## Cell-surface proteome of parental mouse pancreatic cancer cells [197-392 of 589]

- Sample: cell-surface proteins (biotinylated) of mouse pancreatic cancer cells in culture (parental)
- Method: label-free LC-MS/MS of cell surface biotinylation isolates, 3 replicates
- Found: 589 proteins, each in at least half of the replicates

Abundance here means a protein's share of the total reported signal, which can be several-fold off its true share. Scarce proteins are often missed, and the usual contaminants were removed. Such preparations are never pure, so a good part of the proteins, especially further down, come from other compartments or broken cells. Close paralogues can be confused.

Leucine--tRNA ligase, cytoplasmic (Lars1): 300 ppm, annotated in: cytoplasm; Peroxiredoxin-1 (Prdx1): 290 ppm, annotated in: cytoplasm; VWFA and cache domain-containing protein 1 (Cachd1): 290 ppm, annotated in: membrane; Transitional endoplasmic reticulum ATPase (Vcp): 290 ppm, annotated in: cytoplasm and cytosol; ADP/ATP translocase 2 (Slc25a5): 290 ppm, annotated in: mitochondrion and membrane; Methylcrotonoyl-CoA carboxylase subunit alpha, mitochondrial (Mccc1): 280 ppm, annotated in: mitochondrion; Junction plakoglobin (Jup): 280 ppm, annotated in: cell junction and adherens junction; Interleukin-22 receptor subunit alpha-1 (Il22ra1): 280 ppm, annotated in: cell membrane; Tight junction protein 1 (Tjp1): 270 ppm, annotated in: cell membrane and cell junction; ATP synthase F(1) complex subunit alpha, mitochondrial (Atp5f1a): 270 ppm, annotated in: mitochondrion and cell membrane; Zinc transporter ZIP10 (Slc39a10): 270 ppm, annotated in: cell membrane and apical cell membrane; Nucleolin (Ncl): 260 ppm, annotated in: nucleus and nucleolus; Cadherin-6 (Cdh6): 260 ppm, annotated in: cell membrane; Bone morphogenetic protein receptor type-2 (Bmpr2): 260 ppm, annotated in: cell membrane; Desmoglein-2 (Dsg2): 250 ppm, annotated in: cell membrane and cell junction; Reticulon-4 (Rtn4): 250 ppm, annotated in: endoplasmic reticulum and cell membrane; Spectrin alpha chain, non-erythrocytic 1 (Sptan1): 250 ppm, annotated in: cytoplasm and cytoskeleton; Glycerol-3-phosphate dehydrogenase, mitochondrial (Gpd2): 240 ppm, annotated in: mitochondrion; Immunoglobulin superfamily member 8 (Igsf8): 240 ppm, annotated in: cell membrane; Afadin (Afdn): 240 ppm, annotated in: cell junction and adherens junction; Protein phosphatase 1G (Ppm1g): 240 ppm, annotated in: nucleus and membrane; Vascular endothelial growth factor receptor 3 (Flt4): 240 ppm, annotated in: cell membrane and cytoplasm; Nucleoprotein TPR (Tpr): 240 ppm, annotated in: nucleus and nuclear pore complex; Syndecan-4 (Sdc4): 240 ppm, annotated in: membrane and secreted.
Inactive tyrosine-protein kinase transmembrane receptor ROR1 (Ror1): 240 ppm, annotated in: membrane and cell projection; D-3-phosphoglycerate dehydrogenase (Phgdh): 230 ppm; Serpin B6 (Serpinb6): 230 ppm, annotated in: cytoplasm; Clusterin (Clu): 230 ppm, annotated in: secreted and nucleus; Tubulin beta-6 chain (Tubb6): 230 ppm, annotated in: cytoplasm and cytoskeleton; Voltage-dependent calcium channel subunit alpha-2/delta-1 (Cacna2d1): 220 ppm, annotated in: membrane and cell membrane; Ubiquitin-like modifier-activating enzyme 1 (Uba1): 220 ppm, annotated in: cytoplasm and mitochondrion; Eukaryotic translation initiation factor 4 gamma 1 (Eif4g1): 220 ppm, annotated in: cytoplasm and nucleus; UDP-glucose:glycoprotein glucosyltransferase 1 (Uggt1): 220 ppm, annotated in: endoplasmic reticulum; Tropomyosin alpha-3 chain (Tpm3): 220 ppm, annotated in: cytoplasm and cytoskeleton; Spectrin beta chain, non-erythrocytic 1 (Sptbn1): 210 ppm, annotated in: cytoplasm and cytoskeleton; Protein jagged-1 (Jag1): 210 ppm, annotated in: membrane and cell membrane; Lipolysis-stimulated lipoprotein receptor (Lsr): 210 ppm, annotated in: cell membrane and cell junction; Multidrug resistance-associated protein 1 (Abcc1): 210 ppm, annotated in: cell membrane and basolateral cell membrane; Gelsolin (Gsn): 200 ppm, annotated in: cytoplasm and cytoskeleton; Keratin, type I cytoskeletal 19 (Krt19): 200 ppm; Acid sphingomyelinase-like phosphodiesterase 3b (Smpdl3b): 200 ppm, annotated in: secreted and cell membrane; T-cell immunoreceptor with Ig and ITIM domains (Tigit): 200 ppm, annotated in: cell membrane; Discoidin, CUB and LCCL domain-containing protein 1 (Dcbld1): 190 ppm, annotated in: membrane; Ezrin (Ezr): 190 ppm, annotated in: apical cell membrane and cell projection; Low-density lipoprotein receptor-related protein 6 (Lrp6): 190 ppm, annotated in: cell membrane and endoplasmic reticulum; Cytochrome b5 type B (Cyb5b): 190 ppm, annotated in: mitochondrion; CD276 antigen (Cd276): 190 ppm, annotated in: membrane; KN motif and ankyrin repeat domain-containing protein 2 (Kank2): 190 ppm, annotated in: cytoplasm and mitochondrion.
Alanine--tRNA ligase, cytoplasmic (Aars1): 190 ppm, annotated in: cytoplasm and nucleus; Tubulin alpha-4A chain (Tuba4a): 190 ppm, annotated in: cytoplasm and cytoskeleton; DNA mismatch repair protein Msh6 (Msh6): 190 ppm, annotated in: nucleus and chromosome; Ceruloplasmin (Cp): 180 ppm, annotated in: secreted; Elongation factor Tu, mitochondrial (Tufm): 180 ppm, annotated in: mitochondrion; Annexin A1 (Anxa1): 180 ppm, annotated in: nucleus and cytoplasm; E3 ubiquitin-protein ligase UBR4 (Ubr4): 180 ppm, annotated in: cytoplasm and cytoskeleton; Nectin-1 (Nectin1): 180 ppm, annotated in: cell membrane and cell junction; Macrophage-stimulating protein receptor (Mst1r): 170 ppm, annotated in: membrane; Nicastrin (Ncstn): 170 ppm, annotated in: membrane and cytoplasmic vesicle membrane; Destrin (Dstn): 170 ppm; Epithelial discoidin domain-containing receptor 1 (Ddr1): 170 ppm, seen in 2 of 3, annotated in: cell membrane; Receptor-type tyrosine-protein phosphatase beta (Ptprb): 170 ppm, annotated in: membrane; Sodium- and chloride-dependent taurine transporter (Slc6a6): 170 ppm, annotated in: cell membrane; L-lactate dehydrogenase A chain (Ldha): 170 ppm, annotated in: cytoplasm; Aconitate hydratase, mitochondrial (Aco2): 160 ppm, annotated in: mitochondrion; Solute carrier family 2, facilitated glucose transporter member 1 (Slc2a1): 160 ppm, annotated in: cell membrane and photoreceptor inner segment; Interleukin-10 receptor subunit beta (Il10rb): 150 ppm, annotated in: membrane; Neutral amino acid transporter A (Slc1a4): 150 ppm, annotated in: membrane and melanosome; Ubiquitin carboxyl-terminal hydrolase 9X (Usp9x): 150 ppm, annotated in: cytoplasm and cytosol; Elongation factor 1-gamma (Eef1g): 150 ppm; Glucosidase 2 subunit beta (Prkcsh): 150 ppm, annotated in: endoplasmic reticulum; Adhesion G protein-coupled receptor L2 (Adgrl2): 140 ppm, annotated in: postsynaptic cell membrane; 14-3-3 protein zeta/delta (Ywhaz): 140 ppm, annotated in: cytoplasm and melanosome.
Protein disulfide-isomerase A4 (Pdia4): 140 ppm, annotated in: endoplasmic reticulum and melanosome; Band 4.1-like protein 2 (Epb41l2): 140 ppm, annotated in: cytoplasm and cytoskeleton; Eukaryotic peptide chain release factor GTP-binding subunit ERF3A (Gspt1): 140 ppm; Programmed cell death 6-interacting protein (Pdcd6ip): 140 ppm, annotated in: cytoplasm and cytosol; Scavenger receptor class B member 1 (Scarb1): 140 ppm, annotated in: cell membrane and membrane; Leucine-rich repeats and immunoglobulin-like domains protein 1 (Lrig1): 130 ppm, annotated in: cell membrane; Cathepsin E (Ctse): 130 ppm, seen in 2 of 3, annotated in: endosome; Desmoplakin (Dsp): 130 ppm, annotated in: cell junction and desmosome; Nuclear pore complex protein Nup155 (Nup155): 130 ppm, annotated in: nucleus and nuclear pore complex; Neuritin (Nrn1): 130 ppm, seen in 2 of 3, annotated in: cell membrane and synapse; Pyruvate carboxylase, mitochondrial (Pc): 130 ppm, annotated in: mitochondrion; ATP synthase F(1) complex catalytic subunit beta, mitochondrial (Atp5f1b): 130 ppm, annotated in: mitochondrion; Retinoic acid early-inducible protein 1-epsilon (Raet1e): 130 ppm, annotated in: cell membrane; Importin subunit alpha-1 (Kpna2): 120 ppm, annotated in: cytoplasm and nucleus; Bone marrow stromal antigen 2 (Bst2): 120 ppm, annotated in: Golgi and cell membrane; Peptidyl-prolyl cis-trans isomerase NIMA-interacting 1 (Pin1): 120 ppm, annotated in: nucleus and cytoplasm; Transmembrane protein 132A (Tmem132a): 120 ppm, annotated in: Golgi and endoplasmic reticulum; T-complex protein 1 subunit alpha (Tcp1): 120 ppm, annotated in: cytoplasm and cytosol; DNA replication licensing factor MCM3 (Mcm3): 120 ppm, annotated in: nucleus and chromosome; Small ribosomal subunit protein eS28 (Rps28): 120 ppm, annotated in: cytoplasm and cytosol; Long-chain-fatty-acid--CoA ligase 5 (Acsl5): 120 ppm, annotated in: mitochondrion and endoplasmic reticulum; Zinc transporter ZIP6 (Slc39a6): 120 ppm, annotated in: cell membrane and cell projection; Malate dehydrogenase, mitochondrial (Mdh2): 110 ppm, annotated in: mitochondrion; Cordon-bleu protein-like 1 (Cobll1): 110 ppm.
Guanine nucleotide-binding protein G(i) subunit alpha-2 (Gnai2/Gnai3/Gnao1/…): 110 ppm, annotated in: cytoplasm and cytoskeleton; ATP-citrate synthase (Acly): 110 ppm, annotated in: cytoplasm and cytosol; Eukaryotic translation initiation factor 4B (Eif4b): 110 ppm; Importin-7 (Ipo7): 100 ppm, annotated in: cytoplasm and nucleus; Stress-induced-phosphoprotein 1 (Stip1): 100 ppm, annotated in: cytoplasm and nucleus; Methionine--tRNA ligase, cytoplasmic (Mars1): 100 ppm, annotated in: cytoplasm and cytosol; Peroxiredoxin-4 (Prdx4): 100 ppm, annotated in: cytoplasm and endoplasmic reticulum; Protein Niban 2 (Niban2): 100 ppm, annotated in: cytoplasm and cytosol; Tripeptidyl-peptidase 2 (Tpp2): 100 ppm, annotated in: cytoplasm and nucleus; Heterogeneous nuclear ribonucleoprotein K (Hnrnpk): 99 ppm, annotated in: cytoplasm and nucleus; Tumor necrosis factor ligand superfamily member 9 (Tnfsf9): 99 ppm, annotated in: membrane; T-complex protein 1 subunit epsilon (Cct5): 99 ppm, annotated in: cytoplasm and cytoskeleton; Tropomyosin alpha-4 chain (Tpm4): 98 ppm, annotated in: cytoplasm and cytoskeleton; Probetacellulin (Btc): 98 ppm, annotated in: secreted and extracellular space; Low-density lipoprotein receptor-related protein 8 (Lrp8): 97 ppm, annotated in: cell membrane and secreted; Tumor necrosis factor receptor superfamily member 23 (Tnfrsf23): 97 ppm, annotated in: cell membrane; Leucine-rich PPR motif-containing protein, mitochondrial (Lrpprc): 95 ppm, annotated in: mitochondrion and nucleus; Integral membrane protein 2B (Itm2b): 95 ppm, annotated in: Golgi and cell membrane; Dolichyl-diphosphooligosaccharide--protein glycosyltransferase subunit 1 (Rpn1): 94 ppm, annotated in: endoplasmic reticulum; Tubulin beta-2B chain (Tubb2b): 92 ppm, annotated in: cytoplasm and cytoskeleton; Neutral alpha-glucosidase AB (Ganab): 89 ppm, annotated in: endoplasmic reticulum and Golgi; Anion exchange protein 2 (Slc4a2): 89 ppm, annotated in: apical cell membrane and basolateral cell membrane; Importin-5 (Ipo5): 89 ppm, annotated in: cytoplasm and nucleus; DNA mismatch repair protein Msh2 (Msh2): 88 ppm, annotated in: nucleus and chromosome.
Volume-regulated anion channel subunit LRRC8C (Lrrc8c): 88 ppm, annotated in: cell membrane and endoplasmic reticulum; UDP-glucose 6-dehydrogenase (Ugdh): 87 ppm, seen in 2 of 3; Calponin-2 (Cnn2): 86 ppm; Proteinase-activated receptor 1 (F2r): 86 ppm, annotated in: cell membrane; Lymphocyte antigen 75 (Ly75): 85 ppm, annotated in: membrane; Plastin-3 (Pls3): 85 ppm, annotated in: cytoplasm; Complement decay-accelerating factor, GPI-anchored (Cd55/Cd55b): 85 ppm, seen in 2 of 3, annotated in: cell membrane; ATP-binding cassette sub-family C member 3 (Abcc3): 84 ppm, annotated in: basolateral cell membrane and basal cell membrane; Choline transporter-like protein 1 (Slc44a1): 84 ppm, annotated in: cell membrane and mitochondrion; Proepiregulin (Ereg): 83 ppm, annotated in: secreted and extracellular space; DNA replication licensing factor MCM2 (Mcm2): 82 ppm, annotated in: nucleus and chromosome; Transgelin-2 (Tagln2): 82 ppm; Cullin-associated NEDD8-dissociated protein 1 (Cand1): 80 ppm, seen in 2 of 3, annotated in: cytoplasm and nucleus; Calumenin (Calu): 80 ppm, annotated in: endoplasmic reticulum and Golgi; Sodium- and chloride-dependent glycine transporter 1 (Slc6a9): 79 ppm, seen in 2 of 3, annotated in: cell membrane; Protein ERGIC-53 (Lman1): 77 ppm, seen in 2 of 3, annotated in: endoplasmic reticulum and Golgi; eIF5-mimic protein 2 (Bzw1): 77 ppm; Brain acid soluble protein 1 (Basp1): 76 ppm, annotated in: cell membrane and cell projection; Protocadherin gamma-A4 (Pcdhga4): 75 ppm, annotated in: cell membrane; Serpin H1 (Serpinh1): 75 ppm, annotated in: endoplasmic reticulum; Fractalkine (Cx3cl1): 71 ppm, annotated in: cell membrane and secreted; Prostaglandin G/H synthase 2 (Ptgs2): 71 ppm, seen in 2 of 3, annotated in: microsome membrane and endoplasmic reticulum; Claudin domain-containing protein 1 (Cldnd1): 70 ppm, annotated in: cell junction and tight junction; Aldose reductase-related protein 2 (Akr1b8): 69 ppm, annotated in: cytoplasm.
Kinesin-1 heavy chain (Kif5b): 67 ppm, annotated in: cytoplasm and cytoskeleton; Choline transporter-like protein 2 (Slc44a2): 67 ppm, seen in 2 of 3, annotated in: cell membrane and mitochondrion; Phosphoribosylformylglycinamidine synthase (Pfas): 67 ppm, annotated in: cytoplasm; Signal recognition particle receptor subunit beta (Srprb): 66 ppm, annotated in: endoplasmic reticulum; Chromodomain-helicase-DNA-binding protein 1 (Chd1): 66 ppm, annotated in: nucleus and cytoplasm; DNA-directed RNA polymerase II subunit RPB1 (Polr2a): 66 ppm, annotated in: nucleus and cytoplasm; Amyloid beta precursor like protein 2 (Aplp2): 65 ppm, annotated in: cell membrane and nucleus; Heterogeneous nuclear ribonucleoprotein F (Hnrnpf): 65 ppm, annotated in: nucleus and nucleoplasm; Alpha-2-macroglobulin receptor-associated protein (Lrpap1): 63 ppm, annotated in: rough endoplasmic reticulum lumen and endoplasmic reticulum; H-2 class I histocompatibility antigen, D-B alpha chain (H2-D1/H2-L): 63 ppm, annotated in: membrane; 26S proteasome non-ATPase regulatory subunit 2 (Psmd2): 62 ppm; Nuclear pore complex protein Nup214 (Nup214): 62 ppm, annotated in: nucleus and nuclear pore complex; Disintegrin and metalloproteinase domain-containing protein 17 (Adam17): 61 ppm, annotated in: cell membrane and secreted; Atlastin-3 (Atl3): 61 ppm, annotated in: endoplasmic reticulum; Protein SET (Set): 60 ppm, annotated in: cytoplasm and cytosol; Semaphorin-7A (Sema7a): 60 ppm, annotated in: cell membrane; Lysosome-associated membrane glycoprotein 2 (Lamp2): 60 ppm, seen in 2 of 3, annotated in: lysosome and endosome membrane; G-protein coupled receptor 39 (Gpr39): 59 ppm, annotated in: cell membrane; Protein-L-isoaspartate(D-aspartate) O-methyltransferase (Pcmt1): 59 ppm, annotated in: cytoplasm and cytosol; Volume-regulated anion channel subunit LRRC8D (Lrrc8d): 59 ppm, seen in 2 of 3, annotated in: cell membrane and endoplasmic reticulum; Aspartate aminotransferase, mitochondrial (Got2): 59 ppm, seen in 2 of 3, annotated in: mitochondrion and cell membrane; Cell cycle control protein 50A (Tmem30a): 58 ppm, seen in 2 of 3, annotated in: membrane and cell membrane; Tensin-3 (Tns3): 57 ppm, annotated in: cell junction and focal adhesion; Spliceosome associated factor 3, U4/U6 recycling protein (Sart3): 57 ppm, annotated in: nucleus and nucleoplasm.
Endoplasmic reticulum-Golgi intermediate compartment protein 1 (Ergic1): 57 ppm, seen in 2 of 3, annotated in: endoplasmic reticulum and Golgi; Macrophage colony-stimulating factor 1 (Csf1): 56 ppm, seen in 2 of 3, annotated in: cell membrane and secreted; General vesicular transport factor p115 (Uso1): 55 ppm, seen in 2 of 3, annotated in: cytoplasm and cytosol; Protein disulfide-isomerase A6 (Pdia6): 55 ppm, seen in 2 of 3, annotated in: endoplasmic reticulum and cell membrane; Inverted formin-2 (Inf2): 55 ppm, annotated in: cytoplasm and perinuclear region; Protein transport protein Sec31A (Sec31a): 55 ppm, annotated in: cytoplasm and cytoplasmic vesicle; DNA damage-binding protein 1 (Ddb1): 55 ppm, annotated in: cytoplasm and nucleus; PDZ and LIM domain protein 5 (Pdlim5): 55 ppm, annotated in: postsynaptic density and presynapse; Fibulin-2 (Fbln2): 55 ppm, annotated in: secreted and extracellular space; Major prion protein (Prnp): 54 ppm, annotated in: cell membrane and Golgi; Poly(rC)-binding protein 1 (Pcbp1): 54 ppm, seen in 2 of 3, annotated in: nucleus and cytoplasm; Keratin, type II cytoskeletal 7 (Krt7): 53 ppm; Annexin A5 (Anxa5): 53 ppm; Trifunctional purine biosynthetic protein adenosine-3 (Gart): 53 ppm; Eukaryotic initiation factor 4A-I (Eif4a1/Eif4a2): 53 ppm, annotated in: cytoplasm and perinuclear region; Golgi membrane protein 1 (Golm1): 52 ppm, annotated in: Golgi; Eukaryotic translation initiation factor 3 subunit A (Eif3a): 52 ppm, seen in 2 of 3, annotated in: cytoplasm and cytoskeleton; Unconventional myosin-Ic (Myo1c): 51 ppm, annotated in: cytoplasm and nucleus; LIM and SH3 domain protein 1 (Lasp1): 51 ppm, seen in 2 of 3, annotated in: cytoplasm and cell cortex; Hepatitis A virus cellular receptor 2 homolog (Havcr2): 50 ppm, seen in 2 of 3, annotated in: membrane and cell junction; Solute carrier organic anion transporter family member 2A1 (Slco2a1): 50 ppm, annotated in: cell membrane and basal cell membrane; Serine/threonine-protein kinase WNK1 (Wnk1): 49 ppm, annotated in: cytoplasm and nucleus; T-complex protein 1 subunit gamma (Cct3): 49 ppm, annotated in: cytoplasm; Sodium-dependent phosphate transporter 2 (Slc20a2): 49 ppm, annotated in: cell membrane and apical cell membrane.
Sterol-4-alpha-carboxylate 3-dehydrogenase, decarboxylating (Nsdhl): 48 ppm, annotated in: endoplasmic reticulum and lipid droplet; Neuropilin-2 (Nrp2): 48 ppm, annotated in: membrane; Equilibrative nucleoside transporter 1 (Slc29a1): 48 ppm, annotated in: basolateral cell membrane and apical cell membrane; Iron-sulfur cluster assembly enzyme ISCU (Iscu): 48 ppm, annotated in: mitochondrion.